Homo sapiens GPKOW, G-patch domain and KOW motifs-containing protein (entries 1 to 212 of 636)

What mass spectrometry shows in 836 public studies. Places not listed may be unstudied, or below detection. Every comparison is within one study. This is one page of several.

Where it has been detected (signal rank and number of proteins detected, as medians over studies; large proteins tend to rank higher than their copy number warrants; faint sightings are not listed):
1BR3-hTERT cells | no. 670 of 7400 (1 study)
Flp-In T-REx 293 cells | no. 910 of 8300 (1 study)
U1 cells (Homo sapiens with Human immunodeficiency virus 1) | no. 820 of 6400 (1 study)
interventricular septum | no. 800 of 5400 (1 study)
MCF7 and T47D cells | no. 960 of 7400 (1 study)
KBM-7 cells | no. 1000 of 7500 (1 study)
pancreatic cancer cell lines | no. 720 of 3500 (1 study)
HUVEC-CS cells | no. 950 of 5900 (1 study)
CHME3 cells | no. 760 of 3800 (1 study)
cultured breast cell line | no. 1100 of 6900 (1 study)
lung microvascular endothelial cells | no. 870 of 4600 (1 study)
1321N1 cells | no. 1300 of 11000 (1 study)
MFM223 and MDA-MB-231 cells | no. 1100 of 6900 (1 study)
Flp-In 293 cells | no. 1100 of 7700 (1 study)
MEL202 R625G-DEG cells | no. 1200 of 7900 (1 study)
RC-K8 cells | no. 1200 of 7800 (1 study)
embryoid bodies | no. 1100 of 7200 (1 study)
BT-20 cells | no. 1200 of 8100 (1 study)
HMC3 cells | no. 1300 of 8100 (2 studies, 1100 to 1400)
NALM-6 cells | no. 1300 of 8100 (1 study)
HEK293T cells (Homo sapiens with Severe acute respiratory syndrome coronavirus 2) | no. 1000 of 5200 (1 study)
A549 cells (Homo sapiens with Simian adenovirus Y25 with Severe acute respiratory syndrome coronavirus 2) | no. 1200 of 6400 (1 study)
SaOS-2 cells | no. 1100 of 5400 (2 studies, 690 to 1500)
SNU-C5 cells (Homo sapiens with Escherichia coli) | no. 1400 of 9100 (1 study)
SNU-C5 cells | no. 1300 of 8000 (1 study)
NCI-H929 cells | no. 1400 of 8500 (1 study)
KYSE-270 cells | no. 1400 of 8300 (1 study)
ovarian clear cell carcinoma cells | no. 1200 of 6100 (1 study)
OCI-Ly1 cells | no. 1400 of 7900 (1 study)
cancer cell lines | no. 1300 of 6900 (2 studies, 1200 to 1400)
HCCLM3 cells | no. 1200 of 5800 (1 study)
fibroblasts (Homo sapiens with Murine respirovirus) | no. 1400 of 7300 (1 study)
spleen | no. 920 of 3200 (1 study)
ERα-CALUX cells | no. 1100 of 4700 (1 study)
prostate tumor orthograft (Homo sapiens with Mus musculus) | no. 880 of 3000 (1 study)
SNU-423 cells | no. 1300 of 6600 (1 study)
SEM cells | no. 1500 of 8100 (1 study)
osteosarcoma cells | no. 1400 of 7100 (1 study)
iPSC-derived neuronal cells | no. 1500 of 7600 (1 study)
giant cell tumor of bone cells | no. 1400 of 7000 (1 study)
GP2d cells | no. 1400 of 6200 (1 study)
B cells | no. 1200 of 4900 (2 studies, 840 to 1600)
HaCaT cells (Homo sapiens with Human alphaherpesvirus 1) | no. 1300 of 5800 (1 study)
LP-1 cells | no. 1600 of 8100 (1 study)
K029A cells | no. 1500 of 6600 (1 study)
OVCAR-8 cells | no. 1400 of 6000 (3 studies, 1200 to 1600)
Huh7 cells (Homo sapiens with SARS coronavirus) | no. 1400 of 6500 (1 study)
293T cells (Homo sapiens with Severe acute respiratory syndrome coronavirus 2) | no. 1600 of 7600 (1 study)
Hep3B2.1-7 cells | no. 1500 of 6600 (1 study)
T-REx-293 cells | no. 1500 of 7100 (2 studies, 1400 to 1700)
D283 Med cells | no. 1800 of 9600 (1 study)
22Rv1 cells | no. 1400 of 5100 (8 studies, middle half 1300 to 1700)
Jurkat cells | no. 1500 of 6500 (15 studies, middle half 1300 to 2000)
HEK293 Flp-In cells | no. 1700 of 8400 (1 study)
SW480 cells | no. 1600 of 6700 (8 studies, middle half 1500 to 1800)
MOLT-4 cells | no. 1400 of 5600 (2 studies, 1100 to 1800)
SU.86.86 cells | no. 1700 of 7900 (1 study)
OPM-2 cells | no. 1700 of 8100 (1 study)
LM2 cells | no. 1600 of 7400 (1 study)
A549-hACE2 cells | no. 1600 of 6700 (1 study)
SW620 cells | no. 1600 of 6500 (5 studies, 1400 to 1800)
glioma stem cells | no. 1600 of 7000 (3 studies, 1300 to 2200)
U937 cells | no. 1400 of 5400 (6 studies, 800 to 2000)
HAP1 cells | no. 1600 of 7000 (12 studies, middle half 1400 to 2000)
SKOV3-IP1 cells | no. 1600 of 6300 (1 study)
LS180 cells | no. 2100 of 11000 (1 study)
fibroblasts (Homo sapiens with Human betaherpesvirus 5) | no. 1600 of 6900 (1 study)
bone marrow mesenchymal stem cells | no. 1700 of 7100 (1 study)
Expi293F cells | no. 1200 of 3400 (1 study)
NCI-H23 cells | no. 1600 of 6100 (2 studies, 1500 to 1600)
HLE-B3 cells | no. 1400 of 4600 (1 study)
RPMI-8226 cells | no. 1600 of 6200 (2 studies, 1100 to 2000)
RKO cells | no. 1600 of 5900 (7 studies, 1200 to 3600)
KM12L4a cells | no. 1500 of 5600 (1 study)
JJN-3 cells | no. 1900 of 8400 (1 study)
Huh7 cells | no. 1700 of 7300 (10 studies, middle half 1300 to 2300)
A549-hACE2 cells (Homo sapiens with Severe acute respiratory syndrome coronavirus 2) | no. 1700 of 6700 (1 study)
fibroblasts (Homo sapiens with human cytomegalovirus) | no. 1700 of 6600 (1 study)
epithelial cells | no. 1100 of 2900 (1 study)
OCI-AML2 cells | no. 1500 of 5200 (2 studies, 980 to 2100)
SK-MEL-28 cells | no. 2200 of 11000 (1 study)
COR-L24 cells | no. 2000 of 8500 (1 study)
MIA PaCa-2 cells | no. 1700 of 6100 (9 studies, middle half 1400 to 1800)
LM3 cells | no. 1600 of 5300 (1 study)
KMS-34 cells | no. 1500 of 4700 (1 study)
JHOC-5 cells | no. 1800 of 6900 (2 studies, 1600 to 2000)
Huh7 cells (Homo sapiens with Severe acute respiratory syndrome coronavirus 2) | no. 1700 of 5900 (2 studies)
hCMEC/D3 cells | no. 1600 of 5500 (2 studies, 1300 to 1900)
T24 cells | no. 1900 of 7700 (2 studies, 1500 to 2400)
LX-2 cells | no. 1900 of 7300 (2 studies, 1200 to 2600)
trophectoderm-like cells | no. 2100 of 8600 (1 study)
BeWo b30 cells | no. 1400 of 4000 (1 study)
LNCaP AI cells | no. 1800 of 6700 (1 study)
A1847 cells | no. 1500 of 4400 (1 study)
U2OS cells | no. 1800 of 5900 (16 studies, middle half 1400 to 2300)
293T cells | no. 1700 of 5400 (2 studies, 1600 to 1800)
TT cells | no. 2100 of 8100 (1 study)
SK-N-BE(2) cells (Homo sapiens with Human alphaherpesvirus 3) | no. 1700 of 5600 (1 study)
BT-549 cells | no. 1900 of 7000 (3 studies, 1200 to 2600)
Ishikawa cells | no. 1700 of 5400 (2 studies, 1600 to 1800)
Calu-3 cells (Homo sapiens with Severe acute respiratory syndrome coronavirus 2) | no. 2000 of 7400 (4 studies, 960 to 2100)
A431/CCKBR cells | no. 1400 of 3500 (1 study)
RD cells (Homo sapiens with Enterovirus A71) | no. 1200 of 2600 (1 study)
EA.hy926 cells | no. 2100 of 7900 (2 studies, 1900 to 2200)
Calu-3 cells | no. 2000 of 7400 (2 studies, 1900 to 2100)
BJ-5ta cells | no. 1900 of 6400 (1 study)
BT40 cells | no. 1600 of 4600 (1 study)
bone marrow plasma cells | no. 1700 of 4900 (2 studies, 990 to 2400)
A431 cells | no. 1900 of 6200 (4 studies, 1300 to 2300)
HEK293T cells | no. 1800 of 5400 (41 studies, middle half 1400 to 2100)
foreskin fibroblasts | no. 2000 of 7200 (1 study)
HFFF-TERT fibroblasts (Homo sapiens with Vaccinia virus) | no. 2000 of 6900 (2 studies)
KM12SM cells | no. 2000 of 6700 (1 study)
T47D cells | no. 1700 of 4800 (7 studies, 930 to 2100)
HFFF-TERT fibroblasts | no. 2000 of 6900 (2 studies, 2000 to 2100)
HEK293 cells | no. 1900 of 6000 (47 studies, middle half 1600 to 2200)
A549 cells (Homo sapiens with Influenza A virus) | no. 2000 of 7100 (4 studies, 2000 to 2800)
ARPE-19 cells | no. 2200 of 8300 (1 study)
JeKo-1 cells | no. 1800 of 5500 (1 study)
cervical squamous cell carcinoma cells | no. 2000 of 6300 (1 study)
colorectal cancer organoids | no. 1900 of 6200 (3 studies, 1600 to 2700)
SNU-387 cells | no. 2000 of 6300 (2 studies, 1500 to 2400)
K562 cells | no. 1900 of 6000 (22 studies, middle half 1400 to 2500)
HT-29 cells | no. 2100 of 7500 (5 studies, 1000 to 2700)
Huh7 cells (Homo sapiens with MERS coronavirus) | no. 2100 of 6900 (1 study)
gastric cancer cell lines | no. 2200 of 7500 (1 study)
MDA-MB-468 cells | no. 1900 of 5600 (5 studies, 1200 to 2300)
HFFF-TERT fibroblasts (Homo sapiens with Human betaherpesvirus 5) | no. 2100 of 7000 (2 studies, 1600 to 2600)
MCF-7 cells | no. 2000 of 6400 (19 studies, middle half 1600 to 2500)
HaCaT cells | no. 2100 of 7100 (4 studies, 1400 to 2700)
neuroblastoma cells | no. 1600 of 3800 (1 study)
QBI-293 cells | no. 2100 of 7000 (1 study)
monocytes | no. 1600 of 3900 (1 study)
PNT1A cells | no. 1800 of 5300 (1 study)
HCT116 cells | no. 1900 of 5600 (30 studies, middle half 1600 to 2400)
AC16 cells (Homo sapiens with Severe acute respiratory syndrome coronavirus 2) | no. 1700 of 4400 (1 study)
BEAS-2B cells | no. 1800 of 5100 (2 studies, 1700 to 2000)
HFFF-TERT fibroblasts (Homo sapiens with human cytomegalovirus) | no. 1900 of 5800 (1 study)
A549-ACE2 cells | no. 1900 of 5700 (3 studies, 1600 to 2600)
SH-SY5Y cells | no. 2200 of 7500 (13 studies, middle half 1700 to 2600)
HCT-15 cells | no. 2000 of 5900 (2 studies, 1100 to 2800)
A549-ACE2 cells (Homo sapiens with Severe acute respiratory syndrome coronavirus 2) | no. 1900 of 5700 (3 studies, 1900 to 2500)
SW1463 cells | no. 2400 of 8600 (1 study)
tumor | no. 2000 of 6200 (1 study)
AC16 cells | no. 2100 of 6500 (2 studies, 1700 to 2400)
HMy2.C1R cells | no. 2300 of 7700 (1 study)
LS174T cells | no. 1800 of 4700 (2 studies, 1600 to 1900)
Ewing sarcoma cells | no. 2200 of 7300 (1 study)
hTERT RPE-1 cells | no. 2300 of 7800 (2 studies, 2000 to 2500)
KM12C cells | no. 2100 of 6800 (1 study)
iPSC-derived neural cells | no. 2400 of 8300 (1 study)
PL-21 cells | no. 2000 of 5700 (1 study)
KM12 cells | no. 1900 of 5500 (2 studies, 1300 to 2600)
SK-OV-3 cells | no. 1600 of 3900 (5 studies, 290 to 3000)
Merkel cell carcinoma xenograft tumor (Homo sapiens with Mus musculus) | no. 2700 of 11000 (1 study)
PC-3 cells | no. 2200 of 6900 (7 studies, 460 to 3300)
lymphoma cell lines | no. 2500 of 9100 (1 study)
H460 cells | no. 1800 of 4800 (2 studies, 1600 to 2100)
SET-2 cells | no. 2000 of 5900 (1 study)
SW1990 cells | no. 2200 of 7000 (1 study)
EBC-1 cells | no. 1900 of 5000 (2 studies, 1600 to 2200)
embryonic stem cells | no. 2300 of 7200 (5 studies, 2000 to 3300)
ABC-1 cells | no. 1500 of 3300 (1 study)
hematopoietic stem cells | no. 1600 of 3500 (1 study)
SK-N-BE(2) cells | no. 2200 of 6600 (2 studies, 1800 to 2600)
SK-BR-3 cells | no. 2000 of 5700 (2 studies, 2000 to 2100)
A549 cells | no. 2200 of 6700 (22 studies, middle half 1900 to 2500)
mammary epithelial and breast cancer cell lines | no. 1800 of 4300 (1 study)
aortic smooth muscle cells | no. 2000 of 5300 (1 study)
H1299 cells | no. 2400 of 7500 (2 studies, 1800 to 2900)
luminal progenitor cells | no. 2100 of 5800 (1 study)
pericytes (Homo sapiens with Severe acute respiratory syndrome coronavirus 2) | no. 2200 of 6500 (1 study)
A2780 cells | no. 2100 of 6100 (4 studies, 1200 to 2800)
HL-60 cells | no. 2000 of 5500 (4 studies, 900 to 3700)
bladder cancer cell lines | no. 1900 of 4900 (1 study)
NCI-H1568 cells | no. 2300 of 7200 (1 study)
osteoblasts | no. 2300 of 7100 (1 study)
A375 cells | no. 2100 of 6000 (13 studies, middle half 1900 to 2200)
Caco-2 cells | no. 2000 of 5200 (5 studies, 1700 to 4100)
SW480 and SW620 cells | no. 1700 of 3700 (1 study)
U-87 MG cells | no. 2500 of 7900 (2 studies, 2300 to 2600)
CD34+ hematopoietic stem/progenitor cells | no. 2300 of 7000 (1 study)
MM.1S cells | no. 2100 of 5600 (8 studies, middle half 1600 to 2500)
SUM159PT cells | no. 2100 of 5600 (5 studies, 1200 to 2900)
UT-7 cells | no. 2100 of 5900 (1 study)
MDA-MB-231 cells | no. 2000 of 5100 (27 studies, middle half 1800 to 2100)
NT2-D1 cells | no. 1900 of 4800 (1 study)
AMO-1 cells | no. 1800 of 3900 (2 studies, 1100 to 2400)
GAMG cells | no. 2400 of 7000 (2 studies, 1600 to 3100)
Caco-2 cells (Homo sapiens with Severe acute respiratory syndrome coronavirus 2) | no. 2000 of 5100 (4 studies, 1600 to 2700)
OCI-AML5 cells | no. 2200 of 5900 (1 study)
HT-1080 cells | no. 2300 of 6600 (4 studies, 2200 to 3500)
A375R cells | no. 2200 of 5600 (1 study)
HK-2 cells (Homo sapiens with Severe acute respiratory syndrome coronavirus 2) | no. 1900 of 4300 (1 study)
THP-1 macrophages (Homo sapiens with Vaccinia virus) | no. 2400 of 7200 (1 study)
MOLM-13 cells | no. 2200 of 5800 (3 studies, 1400 to 2700)
CD4+ T cells | no. 2500 of 7700 (2 studies, 2400 to 2700)
synovial fibroblasts | no. 2200 of 6000 (1 study)
TEX cells | no. 2400 of 6800 (1 study)
fibroblasts | no. 2500 of 7300 (3 studies, 1400 to 2500)
pericytes (Homo sapiens with Human immunodeficiency virus 1 with Severe acute respiratory syndrome coronavirus 2) | no. 2400 of 6500 (1 study)
cancer-associated fibroblasts | no. 2400 of 6700 (2 studies, 2000 to 2800)
induced pluripotent stem cells | no. 2600 of 7800 (13 studies, middle half 1700 to 3100)
SK-N-SH cells (Homo sapiens with Severe acute respiratory syndrome coronavirus 2) | no. 2000 of 4600 (1 study)
Panc 10.05 cells | no. 2200 of 5500 (1 study)
Huh-7 Lunet cells | no. 1500 of 2700 (1 study)
triple-negative breast cancer cells | no. 1400 of 2300 (1 study)
NB1 cells | no. 2700 of 8300 (2 studies, 2500 to 3000)
leukemic stem/progenitor cells | no. 2600 of 7800 (1 study)
prostate cancer cells | no. 2700 of 8400 (2 studies, 2600 to 2800)
SIG-M5 cells | no. 2300 of 5800 (1 study)
A549 cells (Homo sapiens with Human adenovirus C serotype 5) | no. 2200 of 5600 (1 study)